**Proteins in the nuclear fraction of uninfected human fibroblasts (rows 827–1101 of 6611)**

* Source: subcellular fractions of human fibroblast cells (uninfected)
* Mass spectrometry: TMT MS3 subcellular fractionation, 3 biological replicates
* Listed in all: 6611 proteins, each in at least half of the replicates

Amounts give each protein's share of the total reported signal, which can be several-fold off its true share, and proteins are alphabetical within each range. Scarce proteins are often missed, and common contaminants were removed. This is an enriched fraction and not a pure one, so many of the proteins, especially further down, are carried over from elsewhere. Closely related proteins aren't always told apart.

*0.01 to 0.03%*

| Gene | Accession | Protein name | Known location |
| --- | --- | --- | --- |
| ABCF2 | Q9UG63 | ATP-binding cassette sub-family F member 2 |  |
| ACAD9 | Q9H845 | Complex I assembly factor ACAD9, mitochondrial | mitochondrion |
| ACADM | P11310 | Medium-chain specific acyl-CoA dehydrogenase, mitochondrial | mitochondrion |
| ACOT9 | Q9Y305 | Acyl-coenzyme A thioesterase 9, mitochondrial | mitochondrion |
| ACTL6A | O96019 | Actin-like protein 6A | nucleus |
| ACTR2 | P61160 | Actin-related protein 2 | cytoplasm and cytoskeleton |
| ADAM9 | Q13443 | Disintegrin and metalloproteinase domain-containing protein 9 | cell membrane and secreted |
| AFAP1 | Q8N556 | Actin filament-associated protein 1 | cytoplasm and cytoskeleton |
| AFDN | P55196 | Afadin | cell junction and adherens junction |
| AGK | Q53H12 | Acylglycerol kinase, mitochondrial | mitochondrion |
| AK2 | P54819 | Adenylate kinase 2, mitochondrial | mitochondrion |
| AKAP8 | O43823 | A-kinase anchor protein 8 | nucleus and nucleolus |
| ALDH2 | P05091 | Aldehyde dehydrogenase, mitochondrial | mitochondrion |
| ALDH7A1 | P49419 | Alpha-aminoadipic semialdehyde dehydrogenase | cytoplasm and cytosol |
| ANO10 | Q9NW15 | Anoctamin-10 | cell membrane |
| AP2A2 | O94973 | AP-2 complex subunit alpha-2 | cell membrane and membrane |
| APMAP | Q9HDC9 | Adipocyte plasma membrane-associated protein | membrane |
| ASH2L | Q9UBL3 | Set1/Ash2 histone methyltransferase complex subunit ASH2 | nucleus |
| ATP1B3 | P54709 | Sodium/potassium-transporting ATPase subunit beta-3 | apical cell membrane and basolateral cell membrane |
| ATXN2L | Q8WWM7 | Ataxin-2-like protein | membrane and cytoplasm |
| BCL2L2 | Q92843 | Bcl-2-like protein 2 | mitochondrion |
| BTF3 | P20290 | Transcription factor BTF3 | cytoplasm and nucleus |
| BZW1 | Q7L1Q6 | eIF5-mimic protein 2 |  |
| CBX1 | P83916 | Chromobox protein homolog 1 | nucleus |
| CDC27 | P30260 | Cell division cycle protein 27 homolog | nucleus and cytoplasm |
| CDH2 | P19022 | Cadherin-2 | cell membrane and sarcolemma |
| CDK11B | P21127 | Cyclin-dependent kinase 11B | cytoplasm and nucleus |
| CDK13 | Q14004 | Cyclin-dependent kinase 13 | nucleus |
| CDK5RAP3 | Q96JB5 | CDK5 regulatory subunit-associated protein 3 | endoplasmic reticulum and cytoplasm |
| CENPE | Q02224 | Centromere-associated protein E | chromosome and centromere |
| CIRBP | Q14011 | Cold-inducible RNA-binding protein | nucleus and nucleoplasm |
| CLASP1 | Q7Z460 | CLIP-associating protein 1 | cytoplasm and cytoskeleton |
| CLIC4 | Q9Y696 | Chloride intracellular channel protein 4 | cytoplasm and cytoskeleton |
| CLIP1 | P30622 | CAP-Gly domain-containing linker protein 1 | cytoplasm and cytoskeleton |
| CLPX | O76031 | ATP-dependent clpX-like chaperone, mitochondrial | mitochondrion |
| COBLL1 | Q53SF7 | Cordon-bleu protein-like 1 |  |
| COMT | P21964 | Catechol O-methyltransferase | cytoplasm and cell membrane |
| CORO1B | Q9BR76 | Coronin-1B | cytoplasm and cytoskeleton |
| CPOX | P36551 | Oxygen-dependent coproporphyrinogen-III oxidase, mitochondrial | mitochondrion |
| CPSF1 | Q10570 | Cleavage and polyadenylation specificity factor subunit 1 | nucleus and nucleoplasm |
| CSE1L | P55060 | Exportin-2 | cytoplasm and nucleus |
| CUL1 | Q13616 | Cullin-1 |  |
| CUL4A | Q13619 | Cullin-4A |  |
| DAB2 | P98082 | Disabled homolog 2 | cytoplasm and cytoplasmic vesicle |
| DDB2 | Q92466 | DNA damage-binding protein 2 | nucleus and chromosome |
| DDX10 | Q13206 | Probable ATP-dependent RNA helicase DDX10 | cytoplasm and nucleus |
| DECR1 | Q16698 | 2,4-dienoyl-CoA reductase [(3E)-enoyl-CoA-producing], mitochondrial | mitochondrion |
| DHX16 | O60231 | Pre-mRNA-splicing factor ATP-dependent RNA helicase DHX16 | nucleus and nucleoplasm |
| DHX29 | Q7Z478 | ATP-dependent RNA helicase DHX29 | cytoplasm |
| DIAPH1 | O60610 | Protein diaphanous homolog 1 | cell membrane and cell projection |
| DIAPH3 | Q9NSV4 | Protein diaphanous homolog 3 | cytoplasm and nucleus |
| DLAT | P10515 | Dihydrolipoyllysine-residue acetyltransferase component of pyruvate dehydrogenase complex, mitochondrial | mitochondrion |
| DLST | P36957 | Dihydrolipoyllysine-residue succinyltransferase component of 2-oxoglutarate dehydrogenase complex, mitochondrial | mitochondrion and nucleus |
| DNAJC8 | O75937 | DnaJ homolog subfamily C member 8 | nucleus |
| DOCK5 | Q9H7D0 | Dedicator of cytokinesis protein 5 | cytoplasm and cell membrane |
| DYNC1LI1 | Q9Y6G9 | Cytoplasmic dynein 1 light intermediate chain 1 | cytoplasm and chromosome |
| EHD4 | Q9H223 | EH domain-containing protein 4 | early endosome membrane and recycling endosome membrane |
| EIF2A | Q9BY44 | Eukaryotic translation initiation factor 2A |  |
| EIF2S1 | P05198 | Eukaryotic translation initiation factor 2 subunit 1 | cytoplasm and stress granule |
| EIF2S2 | P20042 | Eukaryotic translation initiation factor 2 subunit 2 | cytoplasm and cytosol |
| EIF2S3 | P41091 | Eukaryotic translation initiation factor 2 subunit 3 | cytoplasm and cytosol |
| EIF3E | P60228 | Eukaryotic translation initiation factor 3 subunit E | cytoplasm and nucleus |
| EIF3F | O00303 | Eukaryotic translation initiation factor 3 subunit F | cytoplasm |
| EIF3H | O15372 | Eukaryotic translation initiation factor 3 subunit H | cytoplasm |
| EIF3I | Q13347 | Eukaryotic translation initiation factor 3 subunit I | cytoplasm |
| EIF3M | Q7L2H7 | Eukaryotic translation initiation factor 3 subunit M | cytoplasm |
| EIF5A | P63241 | Eukaryotic translation initiation factor 5A-1 | cytoplasm and nucleus |
| ELAC2 | Q9BQ52 | Zinc phosphodiesterase ELAC protein 2 | mitochondrion and nucleus |
| ELOA | Q14241 | Elongin-A | nucleus |
| EP400 | Q96L91 | E1A-binding protein p400 | nucleus |
| ERAP1 | Q9NZ08 | Endoplasmic reticulum aminopeptidase 1 | endoplasmic reticulum |
| ERC1 | Q8IUD2 | ELKS/Rab6-interacting/CAST family member 1 | cytoplasm and cytoskeleton |
| ERLIN2 | O94905 | Erlin-2 | endoplasmic reticulum |
| ESF1 | Q9H501 | ESF1 homolog | nucleus and nucleolus |
| ETF1 | P62495 | Eukaryotic peptide chain release factor subunit 1 | cytoplasm |
| ETFB | P38117 | Electron transfer flavoprotein subunit beta | mitochondrion |
| EXOC2 | Q96KP1 | Exocyst complex component 2 | midbody and midbody ring |
| EXOC4 | Q96A65 | Exocyst complex component 4 | midbody and midbody ring |
| FANCI | Q9NVI1 | Fanconi anemia group I protein | nucleus and cytoplasm |
| FBLN2 | P98095 | Fibulin-2 | secreted and extracellular space |
| FKBP7 | Q9Y680 | Peptidyl-prolyl cis-trans isomerase FKBP7 | endoplasmic reticulum |
| FMC1 | Q96HJ9 | Protein FMC1 homolog | mitochondrion |
| FNDC3B | Q53EP0 | Fibronectin type III domain-containing protein 3B | membrane |
| FOXK1 | P85037 | Forkhead box protein K1 | nucleus and cytoplasm |
| FXR1 | P51114 | RNA-binding protein FXR1 | cytoplasm and cytoplasmic ribonucleoprotein granule |
| G3BP2 | Q9UN86 | Ras GTPase-activating protein-binding protein 2 | cytoplasm and stress granule |
| GCC2 | Q8IWJ2 | GRIP and coiled-coil domain-containing protein 2 | cytoplasm and Golgi |
| GFM1 | Q96RP9 | Elongation factor G, mitochondrial | mitochondrion |
| GIGYF2 | Q6Y7W6 | GRB10-interacting GYF protein 2 |  |
| GLYR1 | Q49A26 | Cytokine-like nuclear factor N-PAC | nucleus and chromosome |
| GOLGA2 | Q08379 | Golgin subfamily A member 2 | Golgi and endoplasmic reticulum |
| GPKOW | Q92917 | G-patch domain and KOW motifs-containing protein | nucleus |
| GRPEL1 | Q9HAV7 | GrpE protein homolog 1, mitochondrial | mitochondrion |
| GRSF1 | Q12849 | G-rich sequence factor 1 | mitochondrion and cytoplasm |
| GSTK1 | Q9Y2Q3 | Glutathione S-transferase kappa 1 | peroxisome |
| H1-0 | P07305 | Histone H1.0 | nucleus and chromosome |
| H1-10 | Q92522 | Histone H1.10 | nucleus and chromosome |
| H2BC20P | Q6DN03 | Putative histone H2B type 2-C | nucleus and chromosome |
| HADH | Q16836 | Hydroxyacyl-coenzyme A dehydrogenase, mitochondrial | mitochondrion |
| HDGF | P51858 | Hepatoma-derived growth factor | nucleus and cytoplasm |
| HLA-A | P04439 | HLA class I histocompatibility antigen, A alpha chain | cell membrane and endoplasmic reticulum |
| HMGB3 | O15347 | High mobility group protein B3 | nucleus and chromosome |
| HSD17B10 | Q99714 | 3-hydroxyacyl-CoA dehydrogenase type-2 | mitochondrion |
| HSDL2 | Q6YN16 | Hydroxysteroid dehydrogenase-like protein 2 | peroxisome and mitochondrion |
| HSPE1 | P61604 | 10 kDa heat shock protein, mitochondrial | mitochondrion |
| IDH3A | P50213 | Isocitrate dehydrogenase [NAD] subunit alpha, mitochondrial | mitochondrion |
| IGF2BP1 | Q9NZI8 | Insulin-like growth factor 2 mRNA-binding protein 1 | nucleus and cytoplasm |
| IGF2BP2 | Q9Y6M1 | Insulin-like growth factor 2 mRNA-binding protein 2 | nucleus and cytoplasm |
| IGF2BP3 | O00425 | Insulin-like growth factor 2 mRNA-binding protein 3 | nucleus and cytoplasm |
| INCENP | Q9NQS7 | Inner centromere protein | nucleus and chromosome |
| IQGAP3 | Q86VI3 | Ras GTPase-activating-like protein IQGAP3 |  |
| ITGA2 | P17301 | Integrin alpha-2 | membrane |
| ITGA5 | P08648 | Integrin alpha-5 | cell membrane and cell junction |
| IWS1 | Q96ST2 | Protein IWS1 homolog | nucleus |
| JMJD1C | Q15652 | Probable JmjC domain-containing histone demethylation protein 2C | nucleus |
| KANK2 | Q63ZY3 | KN motif and ankyrin repeat domain-containing protein 2 | cytoplasm and mitochondrion |
| KDM1A | O60341 | Lysine-specific histone demethylase 1A | nucleus and chromosome |
| KIF20A | O95235 | Kinesin-like protein KIF20A | Golgi and cytoplasm |
| KIF2C | Q99661 | Kinesin-like protein KIF2C | cytoplasm and cytoskeleton |
| KNL1 | Q8NG31 | Outer kinetochore KNL1 complex subunit KNL1 | nucleus and chromosome |
| L1CAM | P32004 | Neural cell adhesion molecule L1 | cell membrane and cell projection |
| LARS1 | Q9P2J5 | Leucine--tRNA ligase, cytoplasmic | cytoplasm |
| LAS1L | Q9Y4W2 | Ribosomal biogenesis protein LAS1L | nucleus and nucleolus |
| LIMS1 | P48059 | LIM and senescent cell antigen-like-containing domain protein 1 | cell junction and focal adhesion |
| LYAR | Q9NX58 | Cell growth-regulating nucleolar protein | nucleus and nucleolus |
| MBNL1 | Q9NR56 | Muscleblind-like protein 1 | nucleus and cytoplasm |
| MEPCE | Q7L2J0 | 7SK snRNA methylphosphate capping enzyme | nucleus |
| MET | P08581 | Hepatocyte growth factor receptor | membrane and secreted |
| MLEC | Q14165 | Malectin | endoplasmic reticulum |
| MLH1 | P40692 | DNA mismatch repair protein Mlh1 | nucleus and chromosome |
| MORC2 | Q9Y6X9 | ATPase MORC2 | nucleus and cytoplasm |
| MPHOSPH10 | O00566 | U3 small nucleolar ribonucleoprotein protein MPP10 | nucleus and nucleolus |
| MRC2 | Q9UBG0 | C-type mannose receptor 2 | membrane |
| MRPL39 | Q9NYK5 | Large ribosomal subunit protein mL39 | mitochondrion |
| MSH3 | P20585 | DNA mismatch repair protein Msh3 |  |
| MTHFD2 | P13995 | Bifunctional methylenetetrahydrofolate dehydrogenase/cyclohydrolase, mitochondrial | mitochondrion |
| MVP | Q14764 | Major vault protein | cytoplasm and nucleus |
| NAA15 | Q9BXJ9 | N-alpha-acetyltransferase 15, NatA auxiliary subunit | cytoplasm and nucleus |
| NCAPD2 | Q15021 | Condensin complex subunit 1 | nucleus and cytoplasm |
| NCAPD3 | P42695 | Condensin-2 complex subunit D3 | nucleus |
| NCBP1 | Q09161 | Nuclear cap-binding protein subunit 1 | nucleus and cytoplasm |
| NCKAP1 | Q9Y2A7 | Nck-associated protein 1 | cell membrane and cell projection |
| NDUFV1 | P49821 | NADH dehydrogenase [ubiquinone] flavoprotein 1, mitochondrial | mitochondrion |
| NKRF | O15226 | NF-kappa-B-repressing factor | nucleus and nucleolus |
| NOC2L | Q9Y3T9 | Nucleolar complex protein 2 homolog | nucleus and nucleoplasm |
| NOP14 | P78316 | Nucleolar protein 14 | nucleus and nucleolus |
| NSD3 | Q9BZ95 | Histone-lysine N-methyltransferase NSD3 | nucleus and chromosome |
| NUCB1 | Q02818 | Nucleobindin-1 | Golgi and cytoplasm |
| NUCB2 | P80303 | Nucleobindin-2 | Golgi and membrane |
| NUFIP2 | Q7Z417 | FMR1-interacting protein NUFIP2 | nucleus and cytoplasm |
| NUP188 | Q5SRE5 | Nucleoporin NUP188 | nucleus and nuclear pore complex |
| NUP85 | Q9BW27 | Nuclear pore complex protein Nup85 | nucleus and nuclear pore complex |
| NUP88 | Q99567 | Nuclear pore complex protein Nup88 | nucleus and nuclear pore complex |
| OSBPL8 | Q9BZF1 | Oxysterol-binding protein-related protein 8 | endoplasmic reticulum and nucleus |
| P3H3 | Q8IVL6 | Prolyl 3-hydroxylase 3 | endoplasmic reticulum |
| PAPSS2 | O95340 | Bifunctional 3'-phosphoadenosine 5'-phosphosulfate synthase 2 |  |
| PARP14 | Q460N5 | Protein mono-ADP-ribosyltransferase PARP14 | nucleus and cytoplasm |
| PCBP1 | Q15365 | Poly(rC)-binding protein 1 | nucleus and cytoplasm |
| PCBP3 | P57721 | Poly(rC)-binding protein 3 | cytoplasm |
| PCNT | O95613 | Pericentrin | cytoplasm and cytoskeleton |
| PDCD6IP | Q8WUM4 | Programmed cell death 6-interacting protein | cytoplasm and cytosol |
| PDHA1 | P08559 | Pyruvate dehydrogenase E1 component subunit alpha, somatic form, mitochondrial | mitochondrion |
| PDHB | P11177 | Pyruvate dehydrogenase E1 component subunit beta, mitochondrial | mitochondrion |
| PDIA5 | Q14554 | Protein disulfide-isomerase A5 | endoplasmic reticulum |
| PDLIM4 | P50479 | PDZ and LIM domain protein 4 | cytoplasm and cytoskeleton |
| PHLDB1 | Q86UU1 | Pleckstrin homology-like domain family B member 1 |  |
| PICALM | Q13492 | Phosphatidylinositol-binding clathrin assembly protein | cell membrane and membrane |
| PLCB3 | Q01970 | 1-phosphatidylinositol 4,5-bisphosphate phosphodiesterase beta-3 | cytoplasm and membrane |
| PLIN3 | O60664 | Perilipin-3 | lipid droplet and endosome membrane |
| PML | P29590 | Protein PML | nucleus and nucleoplasm |
| PNPT1 | Q8TCS8 | Polyribonucleotide nucleotidyltransferase 1, mitochondrial | cytoplasm and mitochondrion |
| POLA1 | P09884 | DNA polymerase alpha catalytic subunit | nucleus and cytoplasm |
| POLD1 | P28340 | DNA polymerase delta catalytic subunit | nucleus |
| PPIF | P30405 | Peptidyl-prolyl cis-trans isomerase F, mitochondrial | mitochondrion |
| PPP1R10 | Q96QC0 | Serine/threonine-protein phosphatase 1 regulatory subunit 10 | nucleus and chromosome |
| PPWD1 | Q96BP3 | Peptidylprolyl isomerase domain and WD repeat-containing protein 1 | nucleus |
| PRC1 | O43663 | Protein regulator of cytokinesis 1 | nucleus and cytoplasm |
| PRDX3 | P30048 | Thioredoxin-dependent peroxide reductase, mitochondrial | mitochondrion and cytoplasm |
| PRPH | P41219 | Peripherin | cytoplasm and cytoskeleton |
| PRRC2A | P48634 | Protein PRRC2A | cytoplasm and nucleus |
| PSMA6 | P60900 | Proteasome subunit alpha type-6 | cytoplasm and nucleus |
| PSMD13 | Q9UNM6 | 26S proteasome non-ATPase regulatory subunit 13 |  |
| PTBP3 | O95758 | Polypyrimidine tract-binding protein 3 |  |
| PTPN1 | P18031 | Tyrosine-protein phosphatase non-receptor type 1 | endoplasmic reticulum |
| PUM1 | Q14671 | Pumilio homolog 1 | cytoplasm and p-body |
| PUM3 | Q15397 | Pumilio homolog 3 | nucleus and nucleolus |
| PXDN | Q92626 | Peroxidasin homolog | secreted and extracellular space |
| RAB1A | P62820 | Ras-related protein Rab-1A | Golgi and endoplasmic reticulum |
| RAI1 | Q7Z5J4 | Retinoic acid-induced protein 1 | cytoplasm and nucleus |
| RARS1 | P54136 | Arginine--tRNA ligase, cytoplasmic | cytoplasm and cytosol |
| RAVER1 | Q8IY67 | Ribonucleoprotein PTB-binding 1 | nucleus and cytoplasm |
| RBBP6 | Q7Z6E9 | E3 ubiquitin-protein ligase RBBP6 | nucleus and nucleolus |
| RBM12 | Q9NTZ6 | RNA-binding protein 12 | nucleus |
| RBM15 | Q96T37 | RNA-binding protein 15 | nucleus and nucleoplasm |
| RBM19 | Q9Y4C8 | Probable RNA-binding protein 19 | nucleus and nucleolus |
| RBM27 | Q9P2N5 | RNA-binding protein 27 | cytoplasm and nucleus |
| RBM6 | P78332 | RNA-binding protein 6 | nucleus |
| RFC3 | P40938 | Replication factor C subunit 3 | nucleus |
| RPL11 | P62913 | Large ribosomal subunit protein uL5 | nucleus and nucleolus |
| RPL12 | P30050 | Large ribosomal subunit protein uL11 | cytoplasm |
| RPL13 | P26373 | Large ribosomal subunit protein eL13 | cytoplasm |
| RPL15 | P61313 | Large ribosomal subunit protein eL15 | cytoplasm |
| RPL19 | P84098 | Large ribosomal subunit protein eL19 | cytoplasm |
| RPL7L1 | Q6DKI1 | Ribosomal protein uL30-like |  |
| RPLP0P6 | Q8NHW5 | Putative ribosomal protein uL10-like |  |
| RPS12 | P25398 | Small ribosomal subunit protein eS12 | cytoplasm and nucleus |
| RPS14 | P62263 | Small ribosomal subunit protein uS11 | cytoplasm and nucleus |
| RPS15 | P62841 | Small ribosomal subunit protein uS19 | cytoplasm |
| RPS15A | P62244 | Small ribosomal subunit protein uS8 | cytoplasm and nucleus |
| RPS18 | P62269 | Small ribosomal subunit protein uS13 | cytoplasm |
| RPS6 | P62753 | Small ribosomal subunit protein eS6 | cytoplasm and nucleus |
| SAE1 | Q9UBE0 | SUMO-activating enzyme subunit 1 | nucleus |
| SCAF4 | O95104 | SR-related and CTD-associated factor 4 | nucleus |
| SCFD1 | Q8WVM8 | Sec1 family domain-containing protein 1 | cytoplasm and endoplasmic reticulum |
| SDHA | P31040 | Succinate dehydrogenase [ubiquinone] flavoprotein subunit, mitochondrial | mitochondrion |
| SEC23A | Q15436 | Protein transport protein Sec23A | cytoplasmic vesicle and copii-coated vesicle membrane |
| SEC31A | O94979 | Protein transport protein Sec31A | cytoplasm and cytoplasmic vesicle |
| SHCBP1 | Q8NEM2 | SHC SH2 domain-binding protein 1 | midbody and cytoplasm |
| SHROOM3 | Q8TF72 | Protein Shroom3 | cell junction and adherens junction |
| SLC25A5 | P05141 | ADP/ATP translocase 2 | mitochondrion and membrane |
| SLC3A2 | P08195 | Amino acid transporter heavy chain SLC3A2 | apical cell membrane and cell membrane |
| SLFN5 | Q08AF3 | Schlafen family member 5 |  |
| SMARCB1 | Q12824 | SWI/SNF-related matrix-associated actin-dependent regulator of chromatin subfamily B member 1 | nucleus |
| SMARCE1 | Q969G3 | SWI/SNF-related matrix-associated actin-dependent regulator of chromatin subfamily E member 1 | nucleus |
| SNRNP40 | Q96DI7 | U5 small nuclear ribonucleoprotein 40 kDa protein | nucleus |
| SNRPB2 | P08579 | U2 small nuclear ribonucleoprotein B'' | nucleus |
| SNTB2 | Q13425 | Beta-2-syntrophin | membrane and cytoplasmic vesicle |
| SNX9 | Q9Y5X1 | Sorting nexin-9 | cytoplasmic vesicle membrane and cell membrane |
| SPTLC1 | O15269 | Serine palmitoyltransferase 1 | endoplasmic reticulum |
| SREK1 | Q8WXA9 | Splicing regulatory glutamine/lysine-rich protein 1 | nucleus |
| SRP72 | O76094 | Signal recognition particle subunit SRP72 | cytoplasm and endoplasmic reticulum |
| SRP9 | P49458 | Signal recognition particle 9 kDa protein | cytoplasm |
| SRSF7 | Q16629 | Serine/arginine-rich splicing factor 7 | nucleus and cytoplasm |
| SRSF9 | Q13242 | Serine/arginine-rich splicing factor 9 | nucleus |
| STAG1 | Q8WVM7 | Cohesin subunit SA-1 | nucleus and chromosome |
| STAT1 | P42224 | Signal transducer and activator of transcription 1-alpha/beta | cytoplasm and nucleus |
| STAU1 | O95793 | Double-stranded RNA-binding protein Staufen homolog 1 | cytoplasm and rough endoplasmic reticulum |
| STT3A | P46977 | Dolichyl-diphosphooligosaccharide--protein glycosyltransferase subunit STT3A | endoplasmic reticulum |
| SUCLG2 | Q96I99 | Succinate--CoA ligase [GDP-forming] subunit beta, mitochondrial | mitochondrion |
| SUGP2 | Q8IX01 | SURP and G-patch domain-containing protein 2 | nucleus |
| SURF6 | O75683 | Surfeit locus protein 6 | nucleus and nucleoplasm |
| SYMPK | Q92797 | Symplekin | cytoplasm and cytoskeleton |
| TBL2 | Q9Y4P3 | Transducin beta-like protein 2 |  |
| TBL3 | Q12788 | Transducin beta-like protein 3 | nucleus and nucleolus |
| TCEA1 | P23193 | Transcription elongation factor A protein 1 | nucleus |
| THYN1 | Q9P016 | Thymocyte nuclear protein 1 | nucleus |
| TIAL1 | Q01085 | Nucleolysin TIAR | nucleus and cytoplasm |
| TIMM44 | O43615 | Mitochondrial import inner membrane translocase subunit TIM44 | mitochondrion |
| TM9SF3 | Q9HD45 | Transmembrane 9 superfamily member 3 | membrane |
| TMF1 | P82094 | TATA element modulatory factor | cytoplasm and nucleus |
| TMX3 | Q96JJ7 | Protein disulfide-isomerase TMX3 | endoplasmic reticulum |
| TOPBP1 | Q92547 | DNA topoisomerase 2-binding protein 1 | nucleus and chromosome |
| TPM1 | P09493 | Tropomyosin alpha-1 chain | cytoplasm and cytoskeleton |
| TPM4 | P67936 | Tropomyosin alpha-4 chain | cytoplasm and cytoskeleton |
| TRAP1 | Q12931 | Heat shock protein 75 kDa, mitochondrial | mitochondrion |
| TRIM25 | Q14258 | E3 ubiquitin/ISG15 ligase TRIM25 | cytoplasm and stress granule |
| TRMT10C | Q7L0Y3 | tRNA methyltransferase 10 homolog C | mitochondrion |
| TRMT6 | Q9UJA5 | tRNA (adenine(58)-N(1))-methyltransferase non-catalytic subunit TRM6 | nucleus |
| USP14 | P54578 | Ubiquitin carboxyl-terminal hydrolase 14 | cytoplasm and cell membrane |
| USP39 | Q53GS9 | Ubiquitin carboxyl-terminal hydrolase 39 | nucleus |
| UTP18 | Q9Y5J1 | U3 small nucleolar RNA-associated protein 18 homolog | nucleus and nucleolus |
| VARS1 | P26640 | Valine--tRNA ligase |  |
| VASP | P50552 | Vasodilator-stimulated phosphoprotein | cytoplasm and cytoskeleton |
| VRK1 | Q99986 | Serine/threonine-protein kinase VRK1 | nucleus and cytoplasm |
| WDR1 | O75083 | WD repeat-containing protein 1 | cytoplasm and cytoskeleton |
| WDR82 | Q6UXN9 | WD repeat-containing protein 82 | nucleus and chromosome |
| XPC | Q01831 | DNA repair protein complementing XP-C cells | nucleus and chromosome |
| XRN1 | Q8IZH2 | 5'-3' exoribonuclease 1 | cytoplasm |
| YBX1 | P67809 | Y-box-binding protein 1 | cytoplasm and nucleus |
| ZC3H11A | O75152 | Zinc finger CCCH domain-containing protein 11A | nucleus |
| ZC3H18 | Q86VM9 | Zinc finger CCCH domain-containing protein 18 | nucleus |
| ZC3H4 | Q9UPT8 | Zinc finger CCCH domain-containing protein 4 | chromosome |
| ZC3HAV1 | Q7Z2W4 | Zinc finger CCCH-type antiviral protein 1 | cytoplasm and nucleus |
| ZCCHC8 | Q6NZY4 | Zinc finger CCHC domain-containing protein 8 | nucleus and nucleoplasm |
| ZNF326 | Q5BKZ1 | DBIRD complex subunit ZNF326 | nucleus |